== FPR2, Peptidyl-prolyl cis-trans isomerase FPR2, Saccharomyces cerevisiae ==

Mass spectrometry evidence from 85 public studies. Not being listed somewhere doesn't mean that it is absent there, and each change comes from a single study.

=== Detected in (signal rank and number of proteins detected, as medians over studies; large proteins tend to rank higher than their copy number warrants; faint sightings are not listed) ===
• colonies  rank 380 of 2500 (1 study)
• cultured cells  rank 850 of 3000 (75 studies, middle half 640 to 1100)
• meiotic cells  rank 1100 of 2600 (1 study)

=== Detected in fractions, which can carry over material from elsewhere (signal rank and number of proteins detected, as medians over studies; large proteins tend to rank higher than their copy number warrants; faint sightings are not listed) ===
• cultured cells, 6,000 g pellet  rank 250 of 4000 (1 study)
• cultured cells, 3,000 g pellet  rank 380 of 3900 (1 study)
• cultured cells, 1,000 g pellet  rank 380 of 3900 (1 study)
• cultured cells, 12,000 g pellet  rank 400 of 3600 (1 study)
• cultured cells, vacuoles  rank 360 of 2000 (1 study)
• cultured cells, nucleus  rank 480 of 3300 (1 study)
• cultured cells, mitochondria  rank 590 of 3000 (3 studies, 170 to 640)
• cultured cells, soluble fraction  rank 580 of 2700 (2 studies, 530 to 640)
• cultured cells, 24,000 g pellet  rank 980 of 3400 (1 study)

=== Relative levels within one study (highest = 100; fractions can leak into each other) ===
• fractions of cultured cells: 30 kDa filter retentate 100, 50 kDa filter retentate 59, 100 kDa filter retentate 39
• fractions of cultured cells: 6,000 g pellet 100, 3,000 g pellet 79, 1,000 g pellet 72, 12,000 g pellet 44, down to cytosol 1

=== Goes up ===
• wild-type Saccharomyces cerevisiae cells grown in SCD medium; tunicamycin (4 h) vs untreated: 2.5-fold (n=4)
• wild-type Saccharomyces cerevisiae cells grown in SCD medium; tunicamycin (2 h) vs untreated: 1.5-fold (n=4)
• wild-type Saccharomyces cerevisiae cells grown in SCD medium; tunicamycin (4 h) vs untreated, in rpn4 deletion cells: 1.9-fold (n=4)
• soluble fraction of Saccharomyces cerevisiae cultures; 42 °C for 30 min then recovery at 25 °C vs 25 °C: 1.6-fold (n=3)
• Saccharomyces cerevisiae chemostat cultures at dilution rate 0.2 per hour; nitrogen limitation (C/N 50) vs carbon limitation: 1.6-fold (n=2)
• Saccharomyces cerevisiae bioethanol strain Ethanol Red grown in anaerobic glucose-limited chemostats; 12 °C vs 30 °C: 4.3-fold (n=3)
• chromatin fraction of alpha-factor G1-arrested Saccharomyces cerevisiae cells; Zeocin vs untreated, in wild-type cells: 1.6-fold (n=3)
• Saccharomyces cerevisiae cells; Hsf1 depletion with Msn2/Msn4 deletion vs wild type, at 37 °C for 60 min: 3.3-fold (n=3)
• Saccharomyces cerevisiae cells; Hsf1 depletion with Msn2/Msn4 deletion vs wild type, at 42 °C for 60 min: 1.6-fold (n=3)
• Saccharomyces cerevisiae cells; PAN3 deletion vs wild type: 1.6-fold (n=4)
• Saccharomyces cerevisiae cells; UPF3 deletion vs wild type: 2-fold (n=4)
• Saccharomyces cerevisiae BY4741 cells grown in YPD; 41°C for 4 h vs 25°C, in wild-type: 2.5-fold (n=3)
• Saccharomyces cerevisiae BY4741 cells grown in YPD; tif51A-3 eIF5A mutant vs wild-type, both at 25°C: 2.3-fold (n=3)
• clarified lysate of Saccharomyces cerevisiae BY4742 cells from log-phase culture; desiccated and rehydrated soluble fraction vs total lysate: 2.3-fold (n=3)
• whole-cell homogenate of Saccharomyces cerevisiae (strain SSY122) cells grown in SCD medium; 8 mM DTT (2 h) vs untreated: 1.6-fold (n=3)
• whole-cell homogenate of Saccharomyces cerevisiae (strain SSY122) cells grown in SCD medium; 2 ug/ml tunicamycin (3 h) vs untreated: 2.1-fold (n=3)
• haploid Saccharomyces cerevisiae cells grown in SCD medium; prior heat shock vs no heat shock, 1 h glucose starvation: 1.8-fold (n=4)